# kduI, 4-deoxy-L-threo-5-hexosulose-uronate ketol-isomerase, Bacillus subtilis

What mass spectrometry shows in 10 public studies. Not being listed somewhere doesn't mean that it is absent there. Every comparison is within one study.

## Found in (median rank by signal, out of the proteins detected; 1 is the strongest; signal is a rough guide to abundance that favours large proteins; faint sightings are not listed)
  spores and germinating cells | no. 150 of 1500 (1 study)
  cultured cells | no. 380 of 1600 (3 studies, 250 to 600)
  spores | no. 630 of 1500 (2 studies, 540 to 710)
  pellicle biofilm | no. 910 of 2500 (1 study)

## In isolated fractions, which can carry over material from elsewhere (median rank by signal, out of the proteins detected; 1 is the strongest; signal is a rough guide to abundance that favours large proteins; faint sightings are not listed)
  cultured cells, culture medium | no. 360 of 1300 (1 study)

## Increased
  Bacillus subtilis PY79 wild-type cells | 3% ethanol (60 min) vs untreated | 3.9-fold (n=3)
  Bacillus subtilis PY79 cells with clean deletion of rsbRA-rsbS and all other stressosome components | 3% ethanol (60 min) vs untreated, in stressosome deletion strain | 3.1-fold (n=3)
  Bacillus subtilis PY79 cells with stop codons in rsbRA and rsbS and deletion of other stressosome components | 3% ethanol (60 min) vs untreated, in rsbRA/rsbS stop-codon strain | 2.4-fold (n=3)
  Bacillus subtilis cultures grown in LB medium at 37 °C | 60 min at 54 °C vs before heat shock, wild type | 4-fold (n=3)
  Bacillus subtilis 168 cells grown in LB | transition phase vs late exponential phase, wild type | 2.3-fold (n=4)
  Bacillus subtilis 168 cells grown in LB | transition phase vs late exponential phase, ymcA deletion | 2.1-fold (n=4)
  pellicle biofilm of Bacillus subtilis NCIB 3610 | 20 h vs 8 h of biofilm growth | 5.5-fold (n=3)
  pellicle biofilm of Bacillus subtilis NCIB 3610 | 32 h vs 8 h of biofilm growth | 6.7-fold (n=3)

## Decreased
  Bacillus subtilis 168 cells grown in LB | ymcA deletion vs wild type, late exponential phase | 1.8-fold (n=4)